## Tc00.1047053507569.10 (Flagellar Member 3) in Trypanosoma cruzi

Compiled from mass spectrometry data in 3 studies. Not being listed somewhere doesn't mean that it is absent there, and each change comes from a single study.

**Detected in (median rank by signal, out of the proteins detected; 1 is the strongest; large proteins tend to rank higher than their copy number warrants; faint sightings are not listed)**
  epimastigotes | no. 410 of 7500 (1 study)
  amastigotes | no. 390 of 4700 (1 study)
  trypomastigotes | no. 370 of 3400 (1 study)
  cultured cells | no. 500 of 1900 (1 study)
  cultured cells | no. 990 of 2600 (2 studies, 360 to 1600)
  cultured cells (Trypanosoma cruzi with Rattus norvegicus) | no. 2000 of 3100 (1 study)

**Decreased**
  cell-derived trypomastigotes vs epimastigotes — Trypanosoma cruzi Sylvio X10 cell culture-derived trypomastigotes from infected H9-C2 cardiomyocyte cultures vs Trypanosoma cruzi Sylvio X10 epimastigotes from axenic culture — 1.7-fold (n=4)